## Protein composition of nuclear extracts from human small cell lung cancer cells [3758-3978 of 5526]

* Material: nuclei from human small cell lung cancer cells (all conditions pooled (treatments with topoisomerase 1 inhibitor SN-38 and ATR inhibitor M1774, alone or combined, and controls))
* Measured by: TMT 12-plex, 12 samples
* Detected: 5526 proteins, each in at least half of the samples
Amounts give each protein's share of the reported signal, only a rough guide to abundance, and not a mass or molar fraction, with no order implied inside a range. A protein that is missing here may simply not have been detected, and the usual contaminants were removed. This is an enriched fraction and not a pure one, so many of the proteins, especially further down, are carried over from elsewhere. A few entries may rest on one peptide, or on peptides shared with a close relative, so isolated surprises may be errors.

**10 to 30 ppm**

| symbol | description |
| --- | --- |
| ABRAXAS2 | BRISC complex subunit Abraxas 2 |
| ACBD6 | Acyl-CoA-binding domain-containing protein 6 |
| ACSL4 | Long-chain-fatty-acid--CoA ligase 4 |
| ACTR8 | Actin-related protein 8 |
| AFG2A | ATPase family gene 2 protein homolog A |
| ALDH16A1 | Aldehyde dehydrogenase family 16 member A1 |
| AMPD2 | AMP deaminase 2 |
| ANAPC13 | Anaphase-promoting complex subunit 13 |
| ANAPC16 | Anaphase-promoting complex subunit 16 |
| AP1M1 | AP-1 complex subunit mu-1 |
| APAF1 | Apoptotic protease-activating factor 1 |
| ARMC1 | Armadillo repeat-containing protein 1 |
| ATP6AP2 | Renin receptor |
| ATPAF2 | ATP synthase mitochondrial F1 complex assembly factor 2 |
| ATXN7L3B | Ataxin-7-like protein 3B |
| BCL2L13 | Bcl-2-like protein 13 |
| BCL7C | B-cell CLL/lymphoma 7 protein family member C |
| BOLA2 | BolA-like protein 2 |
| BRAT1 | Integrator complex assembly factor BRAT1 |
| BRCA2 | Breast cancer type 2 susceptibility protein |
| BTF3L4 | Transcription factor BTF3 homolog 4 |
| BUB1 | Mitotic checkpoint serine/threonine-protein kinase BUB1 |
| C18orf32 | UPF0729 protein C18orf32 |
| CACFD1 | Calcium channel flower homolog |
| CACNA1A | Voltage-dependent P/Q-type calcium channel subunit alpha-1A |
| CASP6 | Caspase-6 |
| CASP8AP2 | CASP8-associated protein 2 |
| CC2D1B | Coiled-coil and C2 domain-containing protein 1B |
| CCDC63 | Coiled-coil domain-containing protein 63 |
| CCM2 | Cerebral cavernous malformations 2 protein |
| CD101 | Immunoglobulin superfamily member 2 |
| CDC23 | Cell division cycle protein 23 homolog |
| CDC42EP4 | Cdc42 effector protein 4 |
| CDC45 | Cell division control protein 45 homolog |
| CDKN2C | Cyclin-dependent kinase 4 inhibitor C |
| CENPQ | Centromere protein Q |
| CERS6 | Ceramide synthase 6 |
| CETN3 | Centrin-3 |
| CHMP2B | Charged multivesicular body protein 2b |
| CIAO2A | Cytosolic iron-sulfur assembly component 2A |
| CIAPIN1 | Anamorsin |
| CIP2A | Protein CIP2A |
| CNTNAP5 | Contactin-associated protein-like 5 |
| COG4 | Conserved oligomeric Golgi complex subunit 4 |
| COG7 | Conserved oligomeric Golgi complex subunit 7 |
| COMMD3 | COMM domain-containing protein 3 |
| CRABP1 | Cellular retinoic acid-binding protein 1 |
| CRELD2 | Protein disulfide isomerase CRELD2 |
| CROCC | Rootletin |
| CSNK1D | Casein kinase I isoform delta |
| CTDP1 | RNA polymerase II subunit A C-terminal domain phosphatase |
| CWF19L2 | CWF19-like protein 2 |
| CYTH1 | Cytohesin-1 |
| DICER1 | Endoribonuclease Dicer |
| DLX6 | Homeobox protein DLX-6 |
| DNAAF5 | Dynein axonemal assembly factor 5 |
| DNAJA4 | DnaJ homolog subfamily A member 4 |
| DNAL1 | Dynein axonemal light chain 1 |
| DOCK11 | Dedicator of cytokinesis protein 11 |
| DOCK9 | Dedicator of cytokinesis protein 9 |
| DYNLT1 | Dynein light chain Tctex-type 1 |
| E2F1 | Transcription factor E2F1 |
| ELMOD2 | ELMO domain-containing protein 2 |
| ELOVL1 | Very long chain fatty acid elongase 1 |
| EMC3 | ER membrane protein complex subunit 3 |
| EMC8 | ER membrane protein complex subunit 8 |
| ERAL1 | GTPase Era, mitochondrial |
| ERGIC1 | Endoplasmic reticulum-Golgi intermediate compartment protein 1 |
| ESCO2 | N-acetyltransferase ESCO2 |
| FAM120B | Constitutive coactivator of peroxisome proliferator-activated receptor gamma |
| FERMT1 | Fermitin family homolog 1 |
| FHIT | Bis(5'-adenosyl)-triphosphatase |
| FN3K | Fructosamine-3-kinase |
| FOXP2 | Forkhead box protein P2 |
| FOXRED1 | FAD-dependent oxidoreductase domain-containing protein 1 |
| GATAD1 | GATA zinc finger domain-containing protein 1 |
| GDAP1L1 | Ganglioside-induced differentiation-associated protein 1-like 1 |
| GHDC | GH3 domain-containing protein |
| GOLGA5 | Golgin subfamily A member 5 |
| GOLM1 | Golgi membrane protein 1 |
| GRN | Progranulin |
| GTF2H4 | General transcription factor IIH subunit 4 |
| HAUS2 | HAUS augmin-like complex subunit 2 |
| HAUS4 | HAUS augmin-like complex subunit 4 |
| HMCES | Abasic site processing protein HMCES |
| HOOK2 | Protein Hook homolog 2 |
| HSD17B7 | 3-keto-steroid reductase/17-beta-hydroxysteroid dehydrogenase 7 |
| HSF2 | Heat shock factor protein 2 |
| HSPA1L | Heat shock 70 kDa protein 1-like |
| ID4 | DNA-binding protein inhibitor ID-4 |
| IL12RB2 | Interleukin-12 receptor subunit beta-2 |
| INPP5K | Inositol polyphosphate 5-phosphatase K |
| IPO8 | Importin-8 |
| ITGAV | Integrin alpha-V |
| KAT14 | Cysteine-rich protein 2-binding protein |
| KDM4C | Lysine-specific demethylase 4C |
| KIF18B | Kinesin-like protein KIF18B |
| KNSTRN | Small kinetochore-associated protein |
| LCORL | Ligand-dependent nuclear receptor corepressor-like protein |
| LSAMP | Limbic system-associated membrane protein |
| MAP1A | Microtubule-associated protein 1A |
| MAP4K4 | Mitogen-activated protein kinase kinase kinase kinase 4 |
| MAVS | Mitochondrial antiviral-signaling protein |
| MBNL1 | Muscleblind-like protein 1 |
| MED15 | Mediator of RNA polymerase II transcription subunit 15 |
| MEPCE | 7SK snRNA methylphosphate capping enzyme |
| METTL16 | RNA N(6)-adenosine-methyltransferase METTL16 |
| MMGT1 | ER membrane protein complex subunit 5 |
| MON1B | Vacuolar fusion protein MON1 homolog B |
| MRPS17 | Small ribosomal subunit protein uS17m |
| MRPS2 | Small ribosomal subunit protein uS2m |
| MRPS31 | Small ribosomal subunit protein mS31 |
| MTCL1 | Microtubule cross-linking factor 1 |
| MTCL2 | Microtubule cross-linking factor 2 |
| NANS | N-acetylneuraminate-9-phosphate synthase |
| NAT14 | Probable N-acetyltransferase 14 |
| NDUFA11 | NADH dehydrogenase [ubiquinone] 1 alpha subcomplex subunit 11 |
| NDUFAF4 | NADH dehydrogenase [ubiquinone] 1 alpha subcomplex assembly factor 4 |
| NDUFB5 | NADH dehydrogenase [ubiquinone] 1 beta subcomplex subunit 5, mitochondrial |
| NEIL2 | Endonuclease 8-like 2 |
| NEURL4 | Neuralized-like protein 4 |
| NOL4L | Nucleolar protein 4-like |
| NOL7 | U3 small nucleolar RNA-associated protein NOL7 |
| NPTN | Neuroplastin |
| NUMB | Protein numb homolog |
| OGDHL | 2-oxoglutarate dehydrogenase-like, mitochondrial |
| OTULIN | Ubiquitin thioesterase otulin |
| PAIP2 | Polyadenylate-binding protein-interacting protein 2 |
| PCDHB5 | Protocadherin beta-5 |
| PCP4 | Calmodulin regulator protein PCP4 |
| PDZD11 | PDZ domain-containing protein 11 |
| PELI2 | E3 ubiquitin-protein ligase pellino homolog 2 |
| PEX19 | Peroxisomal biogenesis factor 19 |
| PEX3 | Peroxisomal biogenesis factor 3 |
| PFDN5 | Prefoldin subunit 5 |
| PGS1 | CDP-diacylglycerol--glycerol-3-phosphate 3-phosphatidyltransferase, mitochondrial |
| PHF19 | PHD finger protein 19 |
| PHYH | Phytanoyl-CoA dioxygenase, peroxisomal |
| PIGT | GPI-anchor transamidase component PIGT |
| PIH1D1 | PIH1 domain-containing protein 1 |
| PIP4K2A | Phosphatidylinositol 5-phosphate 4-kinase type-2 alpha |
| PIP4K2B | Phosphatidylinositol 5-phosphate 4-kinase type-2 beta |
| PITPNB | Phosphatidylinositol transfer protein beta isoform |
| PLD3 | 5'-3' exonuclease PLD3 |
| PLSCR3 | Phospholipid scramblase 3 |
| PNP | Purine nucleoside phosphorylase |
| PPA2 | Inorganic pyrophosphatase 2, mitochondrial |
| PPL | Periplakin |
| PPP3CB | Serine/threonine-protein phosphatase 2B catalytic subunit beta isoform |
| PRCC | Proline-rich protein PRCC |
| PTTG1 | Securin |
| PUM1 | Pumilio homolog 1 |
| RB1CC1 | RB1-inducible coiled-coil protein 1 |
| RBFA | Putative ribosome-binding factor A, mitochondrial |
| REXO2 | Oligoribonuclease, mitochondrial |
| RGS17 | Regulator of G-protein signaling 17 |
| RLF | Zinc finger protein Rlf |
| RMDN1 | Regulator of microtubule dynamics protein 1 |
| RMI1 | RecQ-mediated genome instability protein 1 |
| RNF126 | E3 ubiquitin-protein ligase RNF126 |
| RNF169 | E3 ubiquitin-protein ligase RNF169 |
| ROGDI | Protein rogdi homolog |
| RTL8C | Retrotransposon Gag-like protein 8C |
| RWDD4 | RWD domain-containing protein 4 |
| S100A13 | Protein S100-A13 |
| SAAL1 | Protein SAAL1 |
| SASS6 | Spindle assembly abnormal protein 6 homolog |
| SDAD1 | Protein SDA1 homolog |
| SEC61B | Protein transport protein Sec61 subunit beta |
| SENP7 | Sentrin-specific protease 7 |
| SERTAD3 | SERTA domain-containing protein 3 |
| SETD2 | Histone-lysine N-methyltransferase SETD2 |
| SETDB1 | Histone-lysine N-methyltransferase SETDB1 |
| SHOC2 | Leucine-rich repeat protein SHOC-2 |
| SIGIRR | Single Ig IL-1-related receptor |
| SIRT1 | NAD-dependent protein deacetylase sirtuin-1 |
| SLAIN1 | SLAIN motif-containing protein 1 |
| SLBP | Histone RNA hairpin-binding protein |
| SLC16A7 | Monocarboxylate transporter 2 |
| SLC35D3 | Solute carrier family 35 member D3 |
| SMG6 | Telomerase-binding protein EST1A |
| SNRNP48 | U11/U12 small nuclear ribonucleoprotein 48 kDa protein |
| SOX11 | Transcription factor SOX-11 |
| SRGAP1 | SLIT-ROBO Rho GTPase-activating protein 1 |
| SRRM3 | Serine/arginine repetitive matrix protein 3 |
| STX3 | Syntaxin-3 |
| TAF8 | Transcription initiation factor TFIID subunit 8 |
| TBC1D29P | Putative TBC1 domain family member 29 |
| TCEA2 | Transcription elongation factor A protein 2 |
| TCEA3 | Transcription elongation factor A protein 3 |
| TEX30 | Testis-expressed protein 30 |
| TIMM17B | Mitochondrial import inner membrane translocase subunit Tim17-B |
| TMED5 | Transmembrane emp24 domain-containing protein 5 |
| TMEM11 | Transmembrane protein 11, mitochondrial |
| TP53RK | EKC/KEOPS complex subunit TP53RK |
| TPRKB | EKC/KEOPS complex subunit TPRKB |
| TRAF5 | TNF receptor-associated factor 5 |
| TRAPPC11 | Trafficking protein particle complex subunit 11 |
| TRMT1 | tRNA (guanine(26)-N(2))-dimethyltransferase |
| TRMT1L | tRNA (guanine(27)-N(2))-dimethyltransferase |
| TRMT61A | tRNA (adenine(58)-N(1))-methyltransferase catalytic subunit TRMT61A |
| TSC22D2 | TSC22 domain family protein 2 |
| TTC14 | Tetratricopeptide repeat protein 14 |
| TTC21B | Tetratricopeptide repeat protein 21B |
| UBA7 | Ubiquitin-like modifier-activating enzyme 7 |
| UFC1 | Ubiquitin-fold modifier-conjugating enzyme 1 |
| USP16 | Ubiquitin carboxyl-terminal hydrolase 16 |
| VPS26B | Vacuolar protein sorting-associated protein 26B |
| VPS37C | Vacuolar protein sorting-associated protein 37C |
| WDR26 | WD repeat-containing protein 26 |
| WDR35 | WD repeat-containing protein 35 |
| WDR37 | WD repeat-containing protein 37 |
| WFS1 | Wolframin |
| YME1L1 | ATP-dependent zinc metalloprotease YME1L1 |
| ZMAT2 | Zinc finger matrin-type protein 2 |
| ZNF23 | Zinc finger protein 23 |
| ZNF346 | Zinc finger protein 346 |
| ZNF385A | Zinc finger protein 385A |
| ZNF668 | Zinc finger protein 668 |
| ZNF710 | Zinc finger protein 710 |
| ZNF83 | Zinc finger protein 83 |